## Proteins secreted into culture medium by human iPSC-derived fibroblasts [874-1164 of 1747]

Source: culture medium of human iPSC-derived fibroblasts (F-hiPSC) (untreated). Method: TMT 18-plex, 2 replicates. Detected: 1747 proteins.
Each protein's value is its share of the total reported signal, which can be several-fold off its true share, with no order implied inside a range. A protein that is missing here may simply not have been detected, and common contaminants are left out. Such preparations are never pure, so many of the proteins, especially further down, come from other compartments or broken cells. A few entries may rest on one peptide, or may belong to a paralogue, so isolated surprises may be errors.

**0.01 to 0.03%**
AASDHPPT L-aminoadipate-semialdehyde dehydrogenase-phosphopantetheinyl transferase | usual location: cytoplasm and cytosol
ABHD14B Putative protein-lysine deacylase ABHD14B | usual location: cytoplasm and nucleus
ACP1 Low molecular weight phosphotyrosine protein phosphatase | usual location: cytoplasm
ADAM17 Disintegrin and metalloproteinase domain-containing protein 17 | usual location: cell membrane
ADAM19 Disintegrin and metalloproteinase domain-containing protein 19 | usual location: membrane
ADM Pro-adrenomedullin | usual location: secreted
ADPRS ADP-ribosylhydrolase ARH3 | usual location: nucleus and cytoplasm
AGT Angiotensinogen | usual location: secreted
AHNAK2 Protein AHNAK2 | usual location: nucleus
AHSA1 Activator of 90 kDa heat shock protein ATPase homolog 1 | usual location: cytoplasm and cytosol
ALDH7A1 Alpha-aminoadipic semialdehyde dehydrogenase | usual location: cytoplasm and cytosol
ALDH9A1 4-trimethylaminobutyraldehyde dehydrogenase | usual location: cytoplasm and cytosol
ALDOC Fructose-bisphosphate aldolase C
ANGPTL7 Angiopoietin-related protein 7 | usual location: secreted
API5 Apoptosis inhibitor 5 | usual location: nucleus and cytoplasm
ARSB Arylsulfatase B | usual location: lysosome and cell surface
ASAP2 Arf-GAP with SH3 domain, ANK repeat and PH domain-containing protein 2 | usual location: cytoplasm and Golgi
ATP5IF1 ATPase inhibitor, mitochondrial | usual location: mitochondrion
B4GALT1 Beta-1,4-galactosyltransferase 1 | usual location: Golgi and cell membrane
BCAT1 Branched-chain-amino-acid aminotransferase, cytosolic | usual location: cytoplasm
BOLA2 BolA-like protein 2 | usual location: cytoplasm and nucleus
BRD9 Bromodomain-containing protein 9 | usual location: nucleus
BTD Biotinidase | usual location: secreted and extracellular space
C1QTNF6 Complement C1q tumor necrosis factor-related protein 6 | usual location: secreted
C1RL Complement C1r subcomponent-like protein | usual location: secreted
CA12 Carbonic anhydrase 12 | usual location: membrane and cell membrane
CBS Cystathionine beta-synthase | usual location: cytoplasm and nucleus
CCDC25 Coiled-coil domain-containing protein 25 | usual location: cell membrane and endomembrane system
CCN5 CCN family member 5 | usual location: secreted
CD81 CD81 antigen | usual location: cell membrane and basolateral cell membrane
CDH13 Cadherin-13 | usual location: cell membrane and cytoplasm
CDH6 Cadherin-6 | usual location: cell membrane
CMPK1 UMP-CMP kinase | usual location: nucleus and cytoplasm
COL2A1 Collagen alpha-1(II) chain | usual location: secreted and extracellular space
COL8A2 Collagen alpha-2(VIII) chain | usual location: secreted and extracellular space
COMP Cartilage oligomeric matrix protein | usual location: secreted and extracellular space
COX6B1 Cytochrome c oxidase subunit 6B1 | usual location: mitochondrion
CPOX Oxygen-dependent coproporphyrinogen-III oxidase, mitochondrial | usual location: mitochondrion
CPS1 Carbamoyl-phosphate synthase [ammonia], mitochondrial | usual location: mitochondrion and nucleus
CRISPLD1 Cysteine-rich secretory protein LCCL domain-containing 1 | usual location: secreted
CRTAP Cartilage-associated protein | usual location: secreted and extracellular space
CRYZL1 Quinone oxidoreductase-like protein 1 | usual location: early endosome
CUL1 Cullin-1
CUL4A Cullin-4A
CUTA Protein CutA
CXCL12 Stromal cell-derived factor 1 | usual location: secreted
CYB5A Cytochrome b5 | usual location: endoplasmic reticulum and microsome membrane
CYB5R3 NADH-cytochrome b5 reductase 3 | usual location: endoplasmic reticulum and mitochondrion
CYGB Cytoglobin | usual location: cytoplasm and nucleus
DCTD Deoxycytidylate deaminase
DDAH2 Putative hydrolase DDAH2 | usual location: cytoplasm and mitochondrion
DHX9 ATP-dependent RNA helicase A | usual location: nucleus and nucleoplasm
DLK1 Protein delta homolog 1 | usual location: membrane and cytoplasm
DNAJC8 DnaJ homolog subfamily C member 8 | usual location: nucleus
DPP9 Dipeptidyl peptidase 9 | usual location: cytoplasm and cytosol
DTD1 D-aminoacyl-tRNA deacylase 1 | usual location: nucleus and cytoplasm
DUSP3 Dual specificity protein phosphatase 3 | usual location: nucleus and cytoplasm
EFEMP2 EGF-containing fibulin-like extracellular matrix protein 2 | usual location: secreted and extracellular space
EFNA5 Ephrin-A5 | usual location: cell membrane and membrane
EIF3I Eukaryotic translation initiation factor 3 subunit I | usual location: cytoplasm
EIF3J Eukaryotic translation initiation factor 3 subunit J | usual location: cytoplasm
EIF3L Eukaryotic translation initiation factor 3 subunit L | usual location: cytoplasm
EIF4E Eukaryotic translation initiation factor 4E | usual location: cytoplasm and p-body
ELOC Elongin-C | usual location: nucleus
EPB41L3 Band 4.1-like protein 3 | usual location: cytoplasm and cytoskeleton
EPN1 Epsin-1 | usual location: cytoplasm and cell membrane
EWSR1 RNA-binding protein EWS | usual location: nucleus and cytoplasm
EXTL2 Exostosin-like 2 | usual location: endoplasmic reticulum and secreted
F10 Coagulation factor X | usual location: secreted
F11R Junctional adhesion molecule A | usual location: cell junction and tight junction
FABP3 Fatty acid-binding protein, heart | usual location: cytoplasm
FAF1 FAS-associated factor 1 | usual location: nucleus
FAHD1 Oxaloacetate tautomerase FAHD1, mitochondrial | usual location: mitochondrion and cytoplasm
FAM20C Extracellular serine/threonine protein kinase FAM20C | usual location: Golgi and secreted
FKBP14 Peptidyl-prolyl cis-trans isomerase FKBP14 | usual location: endoplasmic reticulum
FKBP5 Peptidyl-prolyl cis-trans isomerase FKBP5 | usual location: cytoplasm and nucleus
G3BP2 Ras GTPase-activating protein-binding protein 2 | usual location: cytoplasm and stress granule
GALNT5 Polypeptide N-acetylgalactosaminyltransferase 5 | usual location: Golgi
GALNT7 N-acetylgalactosaminyltransferase 7 | usual location: Golgi
GAS6 Growth arrest-specific protein 6 | usual location: secreted
GBA1 Lysosomal acid glucosylceramidase | usual location: lysosome
GCSH Glycine cleavage system H protein, mitochondrial | usual location: mitochondrion
GGCT Gamma-glutamylcyclotransferase
GLUD1 Glutamate dehydrogenase 1, mitochondrial | usual location: mitochondrion and endoplasmic reticulum
GNPDA2 Glucosamine-6-phosphate deaminase 2 | usual location: cytoplasm
GPC6 Glypican-6 | usual location: cell membrane and secreted
GSK3A Glycogen synthase kinase-3 alpha
GSTM3 Glutathione S-transferase Mu 3 | usual location: cytoplasm
H2BC12 Histone H2B type 1-K | usual location: nucleus and chromosome
HINT1 Adenosine 5'-monophosphoramidase HINT1 | usual location: cytoplasm and nucleus
HMGA1 High mobility group protein HMG-I/HMG-Y | usual location: nucleus and chromosome
HMGB2 High mobility group protein B2 | usual location: nucleus and chromosome
HNRNPA3 Heterogeneous nuclear ribonucleoprotein A3 | usual location: nucleus
HNRNPU Heterogeneous nuclear ribonucleoprotein U | usual location: nucleus and chromosome
HNRNPUL1 Heterogeneous nuclear ribonucleoprotein U-like protein 1 | usual location: nucleus
HPCAL1 Hippocalcin-like protein 1 | usual location: membrane
HYPK Huntingtin-interacting protein K | usual location: nucleus and cytoplasm
ICAM1 Intercellular adhesion molecule 1 | usual location: membrane
IGSF8 Immunoglobulin superfamily member 8 | usual location: cell membrane
IL6 Interleukin-6 | usual location: secreted
IL6ST Interleukin-6 receptor subunit beta | usual location: cell membrane and secreted
IMPDH2 Inosine-5'-monophosphate dehydrogenase 2 | usual location: cytoplasm and nucleus
IPO9 Importin-9 | usual location: cytoplasm and nucleus
IST1 IST1 homolog | usual location: cytoplasmic vesicle and cytoplasm
JPT1 Jupiter microtubule associated homolog 1 | usual location: nucleus and cytoplasm
KARS1 Lysine--tRNA ligase | usual location: cytoplasm and cytosol
KHDRBS1 KH domain-containing, RNA-binding, signal transduction-associated protein 1 | usual location: nucleus and cytoplasm
KIF5B Kinesin-1 heavy chain | usual location: cytoplasm and cytoskeleton
KPNA3 Importin subunit alpha-4 | usual location: cytoplasm and nucleus
LIPA Lysosomal acid lipase/cholesteryl ester hydrolase | usual location: lysosome
LNPEP Leucyl-cystinyl aminopeptidase | usual location: cell membrane and secreted
LOX Protein-lysine 6-oxidase | usual location: secreted and extracellular space
LRRFIP1 Leucine-rich repeat flightless-interacting protein 1 | usual location: nucleus and cytoplasm
LSM2 U6 snRNA-associated Sm-like protein LSm2 | usual location: nucleus
LYPLAL1 Lysophospholipase-like protein 1 | usual location: cytoplasm and cytosol
MAN1B1 Endoplasmic reticulum mannosyl-oligosaccharide 1,2-alpha-mannosidase | usual location: endoplasmic reticulum
MAPK14 Mitogen-activated protein kinase 14 | usual location: cytoplasm and nucleus
MAT2B Methionine adenosyltransferase 2 subunit beta
MATN2 Matrilin-2 | usual location: secreted
MATR3 Matrin-3 | usual location: nucleus
MCM3 DNA replication licensing factor MCM3 | usual location: nucleus and chromosome
MDK Midkine | usual location: secreted
MFAP2 Microfibrillar-associated protein 2 | usual location: secreted and extracellular space
MXRA8 Matrix remodeling-associated protein 8 | usual location: cell membrane and cell junction
MYDGF Myeloid-derived growth factor | usual location: secreted and endoplasmic reticulum
MYO1F Unconventional myosin-If
NDUFAB1 Acyl carrier protein, mitochondrial | usual location: mitochondrion
NFU1 NFU1 iron-sulfur cluster scaffold homolog, mitochondrial | usual location: mitochondrion and cytoplasm
NIT2 Omega-amidase NIT2 | usual location: cytoplasm
NOTCH2 Neurogenic locus notch homolog protein 2 | usual location: cell membrane and nucleus
NUCKS1 Nuclear ubiquitous casein and cyclin-dependent kinase substrate 1 | usual location: nucleus and chromosome
NUMA1 Nuclear mitotic apparatus protein 1 | usual location: nucleus and nucleoplasm
OGN Mimecan | usual location: secreted and extracellular space
OXCT1 Succinyl-CoA:3-ketoacid coenzyme A transferase 1, mitochondrial | usual location: mitochondrion
PBDC1 Protein PBDC1
PCBP1 Poly(rC)-binding protein 1 | usual location: nucleus and cytoplasm
PDAP1 28 kDa heat- and acid-stable phosphoprotein
PFDN1 Prefoldin subunit 1
PIK3IP1 Phosphoinositide-3-kinase-interacting protein 1 | usual location: cell membrane
PPIC Peptidyl-prolyl cis-trans isomerase C | usual location: cytoplasm
PPIH Peptidyl-prolyl cis-trans isomerase H | usual location: nucleus and cytoplasm
PPP1R7 Protein phosphatase 1 regulatory subunit 7 | usual location: nucleus
PPP2CB Serine/threonine-protein phosphatase 2A catalytic subunit beta isoform | usual location: cytoplasm and nucleus
PPP3R1 Calcineurin subunit B type 1 | usual location: cytoplasm and cytosol
PRKCD Protein kinase C delta type | usual location: cytoplasm and perinuclear region
PRMT1 Protein arginine N-methyltransferase 1 | usual location: nucleus and nucleoplasm
PROCR Endothelial protein C receptor | usual location: membrane
PRSS23 Serine protease 23 | usual location: secreted
PSMD5 26S proteasome non-ATPase regulatory subunit 5
PSME2 Proteasome activator complex subunit 2
PTPRG Receptor-type tyrosine-protein phosphatase gamma | usual location: membrane
RAB14 Ras-related protein Rab-14 | usual location: recycling endosome and early endosome membrane
RAB5C Ras-related protein Rab-5C | usual location: cell membrane and early endosome membrane
RAB7A Ras-related protein Rab-7a | usual location: cytoplasmic vesicle and phagosome membrane
RAD23A UV excision repair protein RAD23 homolog A | usual location: nucleus
RAP1B Ras-related protein Rap-1b | usual location: cell membrane and cytoplasm
RBMX RNA-binding motif protein, X chromosome | usual location: nucleus
RHOA Transforming protein RhoA | usual location: cell membrane and cytoplasm
RMDN1 Regulator of microtubule dynamics protein 1 | usual location: cytoplasm and cytoskeleton
RNASE4 Ribonuclease 4 | usual location: secreted
RPL12 Large ribosomal subunit protein uL11 | usual location: cytoplasm
RPL3 Large ribosomal subunit protein uL3 | usual location: nucleus and nucleolus
RPL30 Large ribosomal subunit protein eL30 | usual location: cytoplasm
RPL32 Large ribosomal subunit protein eL32 | usual location: cytoplasm
RPL4 Large ribosomal subunit protein uL4 | usual location: cytoplasm
RPLP1 Large ribosomal subunit protein P1
RPLP2 Large ribosomal subunit protein P2
RPS12 Small ribosomal subunit protein eS12 | usual location: cytoplasm and nucleus
RPS19 Small ribosomal subunit protein eS19 | usual location: cytoplasm and nucleus
RPS2 Small ribosomal subunit protein uS5 | usual location: cytoplasm and nucleus
RPS6 Small ribosomal subunit protein eS6 | usual location: cytoplasm and nucleus
RPS7 Small ribosomal subunit protein eS7 | usual location: cytoplasm and cytoskeleton
RPS9 Small ribosomal subunit protein uS4 | usual location: cytoplasm and nucleus
S100A16 Protein S100-A16 | usual location: nucleus and nucleolus
SAA1 Serum amyloid A-1 protein | usual location: secreted
SARNP SAP domain-containing ribonucleoprotein | usual location: nucleus
SBDS Ribosome maturation protein SBDS | usual location: cytoplasm and nucleus
SDC4 Syndecan-4 | usual location: membrane and secreted
SEC14L2 SEC14-like protein 2 | usual location: cytoplasm and nucleus
SERPINA5 Plasma serine protease inhibitor | usual location: secreted and extracellular space
SERPINE2 Glia-derived nexin | usual location: secreted and extracellular space
SET Protein SET | usual location: cytoplasm and cytosol
SETD7 Histone-lysine N-methyltransferase SETD7 | usual location: nucleus and chromosome
SF1 Splicing factor 1 | usual location: nucleus
SF3A1 Splicing factor 3A subunit 1 | usual location: nucleus
SFRP1 Secreted frizzled-related protein 1 | usual location: secreted
SLC16A3 Monocarboxylate transporter 4 | usual location: cell membrane and basolateral cell membrane
SMARCA1 SWI/SNF-related matrix-associated actin-dependent regulator of chromatin subfamily A member 1 | usual location: nucleus and chromosome
SMS Spermine synthase
SNRPD3 Small nuclear ribonucleoprotein Sm D3 | usual location: cytoplasm and cytosol
SNX12 Sorting nexin-12 | usual location: membrane
SNX5 Sorting nexin-5 | usual location: endosome and early endosome
SORT1 Sortilin | usual location: Golgi and endosome membrane
SPINT1 Kunitz-type protease inhibitor 1 | usual location: secreted and cytoplasm
sp[19]
SRP9 Signal recognition particle 9 kDa protein | usual location: cytoplasm
STX6 Syntaxin-6 | usual location: Golgi and recycling endosome membrane
TAX1BP3 Tax1-binding protein 3 | usual location: cytoplasm and nucleus
TBC1D23 TBC1 domain family member 23 | usual location: Golgi and cytoplasmic vesicle
TGOLN2 Trans-Golgi network integral membrane protein 2 | usual location: cell membrane and Golgi
THOP1 Thimet oligopeptidase | usual location: cytoplasm
TIGAR Fructose-2,6-bisphosphatase TIGAR | usual location: cytoplasm and nucleus
TMOD3 Tropomodulin-3 | usual location: cytoplasm and cytoskeleton
TNXB Tenascin-X | usual location: secreted and extracellular space
TOMM70 Mitochondrial import receptor subunit TOM70 | usual location: mitochondrion
TP53I3 Quinone oxidoreductase PIG3
TRIM28 Transcription intermediary factor 1-beta | usual location: nucleus
TSG101 Tumor susceptibility gene 101 protein | usual location: cytoplasm and early endosome membrane
TXNDC12 Thioredoxin domain-containing protein 12 | usual location: endoplasmic reticulum
TXNL1 Thioredoxin-like protein 1 | usual location: cytoplasm and nucleus
UCHL3 Ubiquitin carboxyl-terminal hydrolase isozyme L3 | usual location: cytoplasm
UFD1 Ubiquitin recognition factor in ER-associated degradation protein 1 | usual location: nucleus and cytoplasm
USP14 Ubiquitin carboxyl-terminal hydrolase 14 | usual location: cytoplasm and cell membrane
VBP1 Prefoldin subunit 3 | usual location: cytoplasm and nucleus
VPS26A Vacuolar protein sorting-associated protein 26A | usual location: cytoplasm and endosome membrane
VPS28 Vacuolar protein sorting-associated protein 28 homolog | usual location: cell membrane and late endosome membrane
WWC2 Protein WWC2 | usual location: cytoplasm and cytosol
XPO1 Exportin-1 | usual location: cytoplasm and nucleus
XRCC6 X-ray repair cross-complementing protein 6 | usual location: nucleus and chromosome

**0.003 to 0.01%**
ABI3BP Target of Nesh-SH3 | usual location: secreted
ACAT1 Acetyl-CoA acetyltransferase, mitochondrial | usual location: mitochondrion
AKAP13 A-kinase anchor protein 13 | usual location: cytoplasm and cytosol
ALDH2 Aldehyde dehydrogenase, mitochondrial | usual location: mitochondrion
AP2M1 AP-2 complex subunit mu | usual location: cell membrane and membrane
ARHGAP1 Rho GTPase-activating protein 1 | usual location: cytoplasm
ARSA Arylsulfatase A | usual location: endoplasmic reticulum and lysosome
CAP2 Adenylyl cyclase-associated protein 2 | usual location: cell membrane
CARHSP1 Calcium-regulated heat-stable protein 1 | usual location: cytoplasm and p-body
CCDC40 Coiled-coil domain-containing protein 40 | usual location: cytoplasm and cell projection
CDC42 Cell division control protein 42 homolog | usual location: cell membrane and cytoplasm
CDH4 Cadherin-4 | usual location: cell membrane
CPD Carboxypeptidase D | usual location: cell membrane
CRIM1 Cysteine-rich motor neuron 1 protein | usual location: secreted and cell membrane
CRYZ Quinone oxidoreductase | usual location: cytoplasm
DARS1 Aspartate--tRNA ligase, cytoplasmic | usual location: cytoplasm and cytosol
DENR Density-regulated protein | usual location: cytoplasm
DLG1 Disks large homolog 1 | usual location: cell membrane and basolateral cell membrane
EIF2AK2 Interferon-induced, double-stranded RNA-activated protein kinase | usual location: cytoplasm and nucleus
EIF2S2 Eukaryotic translation initiation factor 2 subunit 2 | usual location: cytoplasm and cytosol
FAT1 Protocadherin Fat 1 | usual location: cell membrane and nucleus
FHL3 Four and a half LIM domains protein 3 | usual location: nucleus and cytoplasm
FXR1 RNA-binding protein FXR1 | usual location: cytoplasm and cytoplasmic ribonucleoprotein granule
GLG1 Golgi apparatus protein 1 | usual location: Golgi and cytoplasm
GLRX Glutaredoxin-1 | usual location: cytoplasm
GTF2F2 General transcription factor IIF subunit 2 | usual location: nucleus
HLA-A HLA class I histocompatibility antigen, A alpha chain | usual location: cell membrane and endoplasmic reticulum
HM13 Signal peptide peptidase | usual location: endoplasmic reticulum and membrane
HNRNPH3 Heterogeneous nuclear ribonucleoprotein H3 | usual location: nucleus
HYOU1 Hypoxia up-regulated protein 1 | usual location: endoplasmic reticulum
ISG15 Ubiquitin-like protein ISG15 | usual location: cytoplasm and secreted
KITLG Kit ligand | usual location: cell membrane and cytoplasm
KYAT3 Kynurenine--oxoglutarate transaminase 3
LOXL4 Lysyl oxidase homolog 4 | usual location: secreted and extracellular space
LZIC Protein LZIC
MINK1 Misshapen-like kinase 1 | usual location: cytoplasm and postsynaptic density
MIX23 Protein MIX23
MOCS2 Molybdopterin synthase sulfur carrier subunit | usual location: cytoplasm and cytosol
NAA50 N-alpha-acetyltransferase 50 | usual location: cytoplasm and nucleus
NAP1L4 Nucleosome assembly protein 1-like 4 | usual location: nucleus and cytoplasm
NASP Nuclear autoantigenic sperm protein | usual location: cytoplasm and nucleus
NT5DC2 5'-nucleotidase domain-containing protein 2 | usual location: cytoplasm
PALM Paralemmin-1 | usual location: cell membrane and cell projection
PALM2AKAP2 PALM2-AKAP2 fusion protein | usual location: apical cell membrane
PCDH18 Protocadherin-18 | usual location: cell membrane
PCNA Proliferating cell nuclear antigen | usual location: nucleus
PCSK5 Proprotein convertase subtilisin/kexin type 5 | usual location: secreted and endomembrane system
PDCD6 Programmed cell death protein 6 | usual location: endoplasmic reticulum and cytoplasmic vesicle
PIN4 Peptidyl-prolyl cis-trans isomerase NIMA-interacting 4 | usual location: nucleus and nucleolus
PITPNB Phosphatidylinositol transfer protein beta isoform | usual location: Golgi and endoplasmic reticulum
PITRM1 Presequence protease, mitochondrial | usual location: mitochondrion
POTEF POTE ankyrin domain family member F | usual location: cytoplasm and cell cortex
PRKAR2A cAMP-dependent protein kinase type II-alpha regulatory subunit | usual location: cytoplasm and cell membrane
PRNP Major prion protein | usual location: cell membrane and Golgi
PSMD12 26S proteasome non-ATPase regulatory subunit 12
PSMD3 26S proteasome non-ATPase regulatory subunit 3
QPCT Glutaminyl-peptide cyclotransferase | usual location: secreted
RAB1A Ras-related protein Rab-1A | usual location: Golgi and endoplasmic reticulum
RANBP2 E3 SUMO-protein ligase RanBP2 | usual location: nucleus and nuclear pore complex
RAP1GDS1 Rap1 GTPase-GDP dissociation stimulator 1 | usual location: cytoplasm and cytosol
RARRES2 Retinoic acid receptor responder protein 2 | usual location: secreted
RGMB Repulsive guidance molecule B | usual location: cell membrane and membrane raft
SCARB2 Lysosome membrane protein 2 | usual location: lysosome
SDC2 Syndecan-2 | usual location: membrane
SGCE Epsilon-sarcoglycan | usual location: cell membrane and sarcolemma
SLIT3 Slit homolog 3 protein | usual location: secreted
SNRPD2 Small nuclear ribonucleoprotein Sm D2 | usual location: cytoplasm and cytosol
SUB1 Activated RNA polymerase II transcriptional coactivator p15 | usual location: nucleus
TGFBR3 Transforming growth factor beta receptor type 3 | usual location: cell membrane and secreted
TIPRL TIP41-like protein | usual location: cytoplasm
TPP2 Tripeptidyl-peptidase 2 | usual location: cytoplasm and nucleus
UBE2G1 Ubiquitin-conjugating enzyme E2 G1